Title: Saccharomyces cerevisiae NMD2 Nonsense-mediated mRNA decay protein 2

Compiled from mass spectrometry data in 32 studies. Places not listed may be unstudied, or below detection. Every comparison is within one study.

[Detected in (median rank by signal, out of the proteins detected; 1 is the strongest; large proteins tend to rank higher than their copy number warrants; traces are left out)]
  cultured cells; #1900 of 3700 (27 studies, middle half 1500 to 2300)

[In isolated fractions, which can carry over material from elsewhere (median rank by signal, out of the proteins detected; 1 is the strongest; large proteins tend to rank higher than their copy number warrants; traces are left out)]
  cultured cells, chromatin; #780 of 4300 (2 studies, 570 to 990)

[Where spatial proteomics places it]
  cytosol; yeast cells
  nucleus (UniProt gives cytoplasm); yeast cells

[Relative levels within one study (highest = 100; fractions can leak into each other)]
  fractions of cultured cells: crude membranes 100, ER membranes, Rtn1 immunoisolation 96, carbonate-washed membranes 80, whole 52

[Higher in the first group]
  42 °C for 30 min vs 25 °C, in soluble fraction of Saccharomyces cerevisiae cultures: 6.1-fold (n=6)
  42 °C for 30 min then recovery at 25 °C vs 25 °C, in soluble fraction of Saccharomyces cerevisiae cultures: 7.1-fold (n=3)

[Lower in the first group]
  nitrogen limitation (C/N 50) vs carbon limitation, in Saccharomyces cerevisiae chemostat cultures at dilution rate 0.2 per hour: 1.3-fold (n=2)
  desiccated and rehydrated soluble fraction vs total lysate, in clarified lysate of Saccharomyces cerevisiae BY4742 cells from log-phase culture: 1.9-fold (n=3)

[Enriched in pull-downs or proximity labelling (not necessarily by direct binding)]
  GFP-Sgt1 pull-down vs GFP alone, at 30 °C, in anti-GFP pull-downs from Saccharomyces cerevisiae cells expressing GFP or GFP-Sgt1: 2.9-fold (n=4)

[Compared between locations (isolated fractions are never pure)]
  Elo3-isolated ER membranes vs whole cell lysate, in Saccharomyces cerevisiae cells expressing Elo3 bait grown in SCD complete medium: 2.2-fold higher (n=3)
  Rtn1-isolated ER membranes vs whole cell lysate, in Saccharomyces cerevisiae cells expressing Rtn1 bait grown in SCD complete medium: 2-fold higher (n=3)